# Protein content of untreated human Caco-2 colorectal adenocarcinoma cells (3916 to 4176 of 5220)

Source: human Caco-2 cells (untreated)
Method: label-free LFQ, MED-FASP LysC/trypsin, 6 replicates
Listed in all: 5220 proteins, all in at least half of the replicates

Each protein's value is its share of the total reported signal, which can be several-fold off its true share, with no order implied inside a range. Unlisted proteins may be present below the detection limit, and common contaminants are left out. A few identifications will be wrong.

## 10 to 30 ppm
Alanyl-tRNA editing protein Aarsd1 (AARSD1) [Q9BTE6]; ATP-binding cassette sub-family C member 6 (ABCC6) [O95255]; Tyrosine-protein kinase ABL1 (ABL1) [P00519]; Tyrosine-protein kinase ABL2 (ABL2) [P42684]; Arf-GAP with GTPase, ANK repeat and PH domain-containing protein 3 (AGAP3) [Q96P47]; Alanine--glyoxylate aminotransferase 2, mitochondrial (AGXT2) [Q9BYV1]; AKT-interacting protein (AKTIP) [Q9H8T0]; Dol-P-Man:Man(7)GlcNAc(2)-PP-Dol alpha-1,6-mannosyltransferase (ALG12) [Q9BV10].
Ankyrin repeat and MYND domain-containing protein 2 (ANKMY2) [Q8IV38]; Ankyrin repeat and SAM domain-containing protein 3 (ANKS3) [Q6ZW76]; Annexin A9 (ANXA9) [O76027]; Gamma-secretase subunit APH-1A (APH1A) [Q96BI3]; Rho guanine nucleotide exchange factor 40 (ARHGEF40) [Q8TER5]; Rho guanine nucleotide exchange factor 5 (ARHGEF5) [A0A2R8YF49]; ADP-ribosylation factor-like protein 2-binding protein (ARL2BP) [Q9Y2Y0]; Armadillo-like helical domain-containing protein 3 (ARMH3) [Q5T2E6].
Autophagy-related protein 2 homolog A (ATG2A) [Q2TAZ0]; Ubiquitin-like-conjugating enzyme ATG3 (ATG3) [Q9NT62]; Calcium-transporting ATPase type 2C member 1 (ATP2C1) [P98194]; Aurora kinase A (AURKA) [O14965]; Bcl2-associated agonist of cell death (BAD) [Q92934]; Gamma-butyrobetaine dioxygenase (BBOX1) [O75936]; B-cell lymphoma/leukemia 10 (BCL10) [O95999]; B-cell CLL/lymphoma 9-like protein (BCL9L) [Q86UU0].
Biliverdin reductase A (BLVRA) [P53004]; BLOC-1-related complex subunit 6 (BORCS6) [Q96GS4]; BLOC-1-related complex subunit 7 (BORCS7) [Q96B45]; BRCA1-associated protein (BRAP) [Q7Z569]; B box and SPRY domain-containing protein (BSPRY) [Q5W0U4]; Bystin (BYSL) [Q13895]; UPF0235 protein C15orf40 (C15orf40) [Q8WUR7]; Uncharacterized protein C1orf198 (C1orf198) [Q9H425].
Uncharacterized protein C1orf50 (C1orf50) [Q9BV19]; Ashwin (C2orf49) [Q9BVC5]; Uncharacterized protein C4orf36 (C4orf36) [Q96KX1]; Coiled-coil domain-containing protein 12 (CCDC12) [Q8WUD4]; Coiled-coil domain-containing protein 186 (CCDC186) [Q7Z3E2]; Cyclin-Y (CCNY) [Q8ND76]; Serine/threonine-protein kinase MRCK alpha (CDC42BPA) [Q5VT25]; Cdc42 effector protein 4 (CDC42EP4) [Q9H3Q1].
Cadherin-3 (CDH3) [P22223]; Cyclin-dependent kinase 9 (CDK9) [P50750]; Major centromere autoantigen B (CENPB) [P07199]; Chromodomain-helicase-DNA-binding protein 8 (CHD8) [Q9HCK8]; Choline/ethanolamine kinase (CHKB) [Q9Y259]; Chondroitin sulfate synthase 2 (CHPF) [Q8IZ52]; Protein capicua homolog (CIC) [Q96RK0]; CLIP-associating protein 2 (CLASP2) [O75122].
CAP-Gly domain-containing linker protein 2 (CLIP2) [Q9UDT6]; COMM domain-containing protein 4 (COMMD4) [Q9H0A8]; Heme A synthase COX15 (COX15) [Q7KZN9]; Capping protein-inhibiting regulator of actin dynamics (CRACD) [Q6ZU35]; Cysteine-rich PDZ-binding protein (CRIPT) [Q9P021]; Peroxisomal carnitine O-octanoyltransferase (CROT) [Q9UKG9]; CREB-regulated transcription coactivator 1 (CRTC1) [Q6UUV9]; Cysteine and glycine-rich protein 2 (CSRP2) [Q16527].
Carboxy-terminal domain RNA polymerase II polypeptide A small phosphatase 1 (CTDSP1) [Q9GZU7]; CTD small phosphatase-like protein 2 (CTDSPL2) [Q05D32]; CWF19-like protein 1 (CWF19L1) [Q69YN2]; Uncharacterized protein CXorf38 (CXorf38) [Q8TB03]; DEP domain-containing mTOR-interacting protein (DEPTOR) [Q8TB45]; Deoxyguanosine kinase, mitochondrial (DGUOK) [Q16854]; Dematin (DMTN) [Q08495]; Deoxyhypusine hydroxylase (DOHH) [Q9BU89].
Dr1-associated corepressor (DRAP1) [Q14919]; Evolutionarily conserved signaling intermediate in Toll pathway, mitochondrial (ECSIT) [Q9BQ95]; Elongation factor 1-alpha 2 (EEF1A2) [Q05639]; Epidermal growth factor-like protein 7 (EGFL7) [Q9UHF1]; Eukaryotic translation initiation factor 5A-2 (EIF5A2) [Q9GZV4]; Elongator complex protein 2 (ELP2) [Q6IA86]; GTPase Era, mitochondrial (ERAL1) [O75616]; DNA excision repair protein ERCC-5 (ERCC5) [P28715].
ERI1 exoribonuclease 3 (ERI3) [O43414]; Endoplasmic reticulum lectin 1 (ERLEC1) [Q96DZ1]; ESF1 homolog (ESF1) [Q9H501]; Exocyst complex component 1 (EXOC1) [Q9NV70]; Exocyst complex component 6 (EXOC6) [Q8TAG9]; Fatty acid 2-hydroxylase (FA2H) [Q7L5A8]; Protein FAM91A1 (FAM91A1) [Q658Y4]; Protocadherin Fat 1 (FAT1) [Q14517].
F-box/LRR-repeat protein 8 (FBXL8) [Q96CD0]; F-box only protein 38 (FBXO38) [Q6PIJ6]; F-box only protein 6 (FBXO6) [Q9NRD1]; Adrenodoxin, mitochondrial (FDX1) [P10109]; Fermitin family homolog 3 (FERMT3) [Q86UX7]; Peptidyl-prolyl cis-trans isomerase FKBP9 (FKBP9) [O95302]; FAD synthase (FLAD1) [Q8NFF5]; Formin-binding protein 4 (FNBP4) [Q8N3X1].
Extracellular matrix organizing protein FRAS1 (FRAS1) [Q86XX4]; FERM domain-containing protein 8 (FRMD8) [Q9BZ67]; Ferritin heavy chain (FTH1) [P02794]; Polypeptide N-acetylgalactosaminyltransferase 6 (GALNT6) [Q8NCL4]; H/ACA ribonucleoprotein complex subunit 1 (GAR1) [Q9NY12]; Intron Large complex component GCFC2 (GCFC2) [P16383]; ARF GTPase-activating protein GIT2 (GIT2) [Q14161]; Golgin subfamily A member 1 (GOLGA1) [Q92805].
EKC/KEOPS complex subunit GON7 (GON7) [Q9BXV9]; Gephyrin (GPHN) [Q9NQX3]; GPN-loop GTPase 1 (GPN1) [Q9HCN4]; Alanine aminotransferase 1 (GPT) [P24298]; G protein-coupled receptor kinase 6 (GRK6) [P43250]; Glutathione S-transferase A1 (GSTA1) [P08263]; Glutathione S-transferase Mu 3 (GSTM3) [P21266]; General transcription factor 3C polypeptide 5 (GTF3C5) [Q9Y5Q8].
5-taurinomethyluridine-[tRNA] synthase subunit GTPB3, mitochondrial (GTPBP3) [Q969Y2]; Helicase-like transcription factor (HLTF) [Q14527]; Abasic site processing protein HMCES (HMCES) [Q96FZ2]; BLOC-2 complex member HPS6 (HPS6) [Q86YV9]; Heat shock 70 kDa protein 12A (HSPA12A) [O43301]; Interferon gamma receptor 1 (IFNGR1) [P15260]; Immunoglobulin superfamily member 8 (IGSF8) [Q969P0]; SOSS complex subunit C (INIP) [Q9NRY2].
Integrator complex subunit 4 (INTS4) [Q96HW7]; Probable E3 ubiquitin-protein ligase IRF2BPL (IRF2BPL) [Q9H1B7]; Transcription factor JunD (JUND) [P17535]; Kelch-like protein 36 (KLHL36) [Q8N4N3]; Leukocyte receptor cluster member 1 (LENG1) [Q96BZ8]; Octanoyl-[acyl-carrier-protein]:protein N-octanoyltransferase LIPT2, mitochondrial (LIPT2) [A6NK58]; E3 ubiquitin-protein ligase LRSAM1 (LRSAM1) [Q6UWE0]; Leucine zipper transcription factor-like protein 1 (LZTFL1) [Q9NQ48].
Mucosa-associated lymphoid tissue lymphoma translocation protein 1 (MALT1) [Q9UDY8]; Protein MANBAL (MANBAL) [Q9NQG1]; Mediator of DNA damage checkpoint protein 1 (MDC1) [Q14676]; Mediator of RNA polymerase II transcription subunit 24 (MED24) [O75448]; Mediator of RNA polymerase II transcription subunit 29 (MED29) [Q9NX70]; Mesoderm-specific transcript homolog protein (MEST) [Q5EB52]; Ribosome assembly protein METTL17, mitochondrial (METTL17) [Q9H7H0]; N(6)-adenosine-methyltransferase catalytic subunit METTL3 (METTL3) [Q86U44].
Mitochondrial fission factor (MFF) [Q9GZY8]; Alpha-1,6-mannosyl-glycoprotein 2-beta-N-acetylglucosaminyltransferase (MGAT2) [Q10469]; Mitotic deacetylase-associated SANT domain protein (MIDEAS) [Q6PJG2]; GATOR2 complex protein MIOS (MIOS) [Q9NXC5]; Matrix metalloproteinase-15 (MMP15) [P51511]; MOB kinase activator 2 (MOB2) [Q70IA6]; Molybdopterin synthase catalytic subunit (MOCS2) [O96007]; Large ribosomal subunit protein bL19m (MRPL19) [P49406].
Large ribosomal subunit protein mL53 (MRPL53) [Q96EL3]; Small ribosomal subunit protein uS5m (MRPS5) [P82675]; NADH-ubiquinone oxidoreductase chain 1 (MT-ND1) [P03886]; NADH-ubiquinone oxidoreductase chain 5 (MT-ND5) [P03915]; Mitochondrial ribosome-associated GTPase 1 (MTG1) [Q9BT17]; Myeloid differentiation primary response protein MyD88 (MYD88) [Q99836]; Myosin-11 (MYH11) [P35749]; N-alpha-acetyltransferase 20 (NAA20) [P61599].
N-alpha-acetyltransferase 35, NatC auxiliary subunit (NAA35) [Q5VZE5]; Nucleoporin NDC1 (NDC1) [Q9BTX1]; NADH dehydrogenase [ubiquinone] 1 alpha subcomplex assembly factor 4 (NDUFAF4) [Q9P032]; NADH dehydrogenase [ubiquinone] 1 beta subcomplex subunit 1 (NDUFB1) [O75438]; NADH dehydrogenase [ubiquinone] 1 beta subcomplex subunit 5, mitochondrial (NDUFB5) [O43674]; NADH dehydrogenase [ubiquinone] 1 beta subcomplex subunit 7 (NDUFB7) [P17568]; H/ACA ribonucleoprotein complex subunit 2 (NHP2) [Q9NX24]; Nicotinamide/nicotinic acid mononucleotide adenylyltransferase 1 (NMNAT1) [Q9HAN9].
Nucleolar protein 9 (NOP9) [Q86U38]; Probable aminopeptidase NPEPL1 (NPEPL1) [Q8NDH3]; Cytosolic 5'-nucleotidase 3A (NT5C3A) [Q9H0P0]; NEDD8 ultimate buster 1 (NUB1) [Q9Y5A7]; Nucleoporin Nup37 (NUP37) [Q8NFH4]; Origin recognition complex subunit 2 (ORC2) [Q13416]; Oxysterol-binding protein-related protein 8 (OSBPL8) [Q9BZF1]; Bifunctional 3'-phosphoadenosine 5'-phosphosulfate synthase 2 (PAPSS2) [O95340].
Protein mono-ADP-ribosyltransferase PARP9 (PARP9) [Q8IXQ6]; Pre-mRNA cleavage complex 2 protein Pcf11 (PCF11) [O94913]; Phosducin-like protein 3 (PDCL3) [Q9H2J4]; Post-GPI attachment to proteins factor 6 (PGAP6) [Q9HCN3]; Sesquipedalian-1 (PHETA1) [Q8N4B1]; GPI ethanolamine phosphate transferase 3, catalytic subunit (PIGO) [Q8TEQ8]; Serine/threonine-protein kinase N1 (PKN1) [Q16512]; 1-phosphatidylinositol 4,5-bisphosphate phosphodiesterase gamma-2 (PLCG2) [P16885].
Pleckstrin homology domain-containing family G member 3 (PLEKHG3) [A1L390]; Arginine/serine-rich protein PNISR (PNISR) [Q8TF01]; Probable thioesterase PNKD (PNKD) [Q8N490]; DNA polymerase delta subunit 2 (POLD2) [P49005]; DNA-directed RNA polymerase I subunit RPA1 (POLR1A) [O95602]; DNA-directed RNA polymerase I subunit RPA2 (POLR1B) [Q9H9Y6]; Inositol hexakisphosphate and diphosphoinositol-pentakisphosphate kinase 1 (PPIP5K1) [Q6PFW1]; Protein phosphatase 1 regulatory subunit 21 (PPP1R21) [Q6ZMI0].
Neurabin-1 (PPP1R9A) [Q9ULJ8]; Serine/threonine-protein phosphatase 4 catalytic subunit (PPP4C) [P60510]; Proline and serine-rich protein 2 (PROSER2) [Q86WR7]; Tyrosine-protein phosphatase non-receptor type 9 (PTPN9) [P43378]; 6-pyruvoyl tetrahydrobiopterin synthase (PTS) [Q03393]; Ras-related protein Rab-24 (RAB24) [Q969Q5]; Rab GTPase-binding effector protein 2 (RABEP2) [Q9H5N1]; Rab5 GDP/GTP exchange factor (RABGEF1) [Q9UJ41].
Ral GTPase-activating protein subunit alpha-2 (RALGAPA2) [Q2PPJ7]; Rap guanine nucleotide exchange factor 6 (RAPGEF6) [Q8TEU7]; Probable arginine--tRNA ligase, mitochondrial (RARS2) [Q5T160]; Retinoblastoma-associated protein (RB1) [P06400]; RanBP2-like and GRIP domain-containing protein 4 (RGPD4/RGPD8) [Q7Z3J3]; E3 ubiquitin-protein ligase RING1 (RING1) [Q06587]; Rho family-interacting cell polarization regulator 1 (RIPOR1) [Q6ZS17]; E3 ubiquitin-protein ligase RNF169 (RNF169) [Q8NCN4].
Ribonuclease P protein subunit p30 (RPP30) [P78346]; Ribosomal protein S6 kinase beta-1 (RPS6KB1) [P23443]; Ras-related GTP-binding protein C (RRAGC/RRAGD) [Q9HB90]; Splicing factor, arginine/serine-rich 19 (SCAF1) [Q9H7N4]; Syntenin-1 (SDCBP) [O00560]; Semaphorin-3B (SEMA3B) [Q13214]; SH2 domain-containing protein 4A (SH2D4A) [Q9H788]; SH3 domain-binding protein 1 (SH3BP1) [Q9Y3L3].
Shiftless antiviral inhibitor of ribosomal frameshifting protein (SHFL) [Q9NUL5]; Solute carrier family 12 member 9 (SLC12A9) [Q9BXP2]; Solute carrier family 26 member 6 (SLC26A6) [Q9BXS9]; Long-chain fatty acid transport protein 4 (SLC27A4) [Q6P1M0]; Equilibrative nucleoside transporter 1 (SLC29A1) [Q99808]; Sodium-coupled neutral amino acid symporter 2 (SLC38A2) [Q96QD8]; Choline transporter-like protein 2 (SLC44A2) [Q8IWA5]; Solute carrier family 49 member 4 (SLC49A4) [Q96SL1].
Sarcolemmal membrane-associated protein (SLMAP) [Q14BN4]; SWI/SNF-related matrix-associated actin-dependent regulator of chromatin subfamily A-like protein 1 (SMARCAL1) [Q9NZC9]; Serine/threonine-protein kinase SMG1 (SMG1) [Q96Q15]; Small leucine-rich protein 1 (SMLR1) [H3BR10]; Sorting nexin-17 (SNX17) [Q15036]; Maspardin (SPG21) [Q9NZD8]; Striatin-interacting protein 1 (STRIP1) [Q5VSL9]; Sulfotransferase 1B1 (SULT1B1) [O43704].
Synaptotagmin-7 (SYT7) [O43581]; Transcription initiation factor TFIID subunit 5 (TAF5) [Q15542]; Tax1-binding protein 3 (TAX1BP3) [O14907]; TBC1 domain family member 13 (TBC1D13) [Q9NVG8]; TBC1 domain family member 20 (TBC1D20) [Q96BZ9]; Thiamine-triphosphatase (THTPA) [Q9BU02]; Mitochondrial import inner membrane translocase subunit Tim29 (TIMM29) [Q9BSF4]; Mitochondrial import inner membrane translocase subunit Tim8 A (TIMM8A) [O60220].
Complex I assembly factor TIMMDC1, mitochondrial (TIMMDC1) [Q9NPL8]; TLC domain-containing protein 3A (TLCD3A) [Q8TBR7]; Transmembrane protein 59 (TMEM59) [Q9BXS4]; Proton-transporting V-type ATPase complex assembly regulator TMEM9 (TMEM9) [Q9P0T7]; Transformer-2 protein homolog alpha (TRA2A) [Q13595]; Trafficking protein particle complex subunit 1 (TRAPPC1) [Q9Y5R8]; Tripartite motif-containing protein 14 (TRIM14) [Q14142]; E3 ubiquitin-protein ligase TRIM15 (TRIM15) [Q9C019].
Triple functional domain protein (TRIO) [O75962]; TRIO and F-actin-binding protein (TRIOBP) [Q9H2D6]; Speckle targeted PIP5K1A-regulated poly(A) polymerase (TUT1) [Q9H6E5]; Golgi apparatus membrane protein TVP23 homolog B (TVP23B/TVP23C) [Q9NYZ1]; Thioredoxin-interacting protein (TXNIP) [Q9H3M7]; Ubiquitin-conjugating enzyme E2 D1 (UBE2D1) [P51668]; Ubiquitin-conjugating enzyme E2 E2 (UBE2E2/UBE2E3) [Q96LR5]; Ubiquitin-conjugating enzyme E2 G2 (UBE2G2) [P60604].
Ubiquitin-conjugating enzyme E2 Q1 (UBE2Q1) [Q7Z7E8]; UDP-glucuronosyltransferase 2A1 (UGT2A1) [D6RFW5]; BRCA1-A complex subunit RAP80 (UIMC1) [Q96RL1]; Ubiquitin carboxyl-terminal hydrolase 3 (USP3) [Q9Y6I4]; Ubiquitin carboxyl-terminal hydrolase 48 (USP48) [Q86UV5]; U3 small nucleolar RNA-associated protein 14 homolog A (UTP14A) [Q9BVJ6]; Deubiquitinating protein VCPIP1 (VCPIP1) [Q96JH7]; Villin-like protein (VILL) [O15195].
Vacuolar protein sorting-associated protein 4A (VPS4A) [Q9UN37]; Putative WAS protein family homolog 3 (WASH3P/WASH2P/WASHC1) [C4AMC7]; GATOR2 complex protein WDR59 (WDR59) [Q6PJI9]; WD repeat-containing protein 74 (WDR74) [Q6RFH5]; Protein Wiz (WIZ) [O95785]; Protein wntless homolog (WLS) [Q5T9L3]; Serine/threonine-protein kinase WNK1 (WNK1) [Q9H4A3]; Pre-mRNA-splicing regulator WTAP (WTAP) [Q15007].
Synaptobrevin homolog YKT6 (YKT6) [O15498]; Zinc finger TRAF-type-containing protein 1 (ZFTRAF1) [P0DTL6]; Zinc finger protein 511 (ZNF511) [Q8NB15]; Zinc finger protein 592 (ZNF592) [Q92610]; Zinc finger protein 830 (ZNF830) [Q96NB3].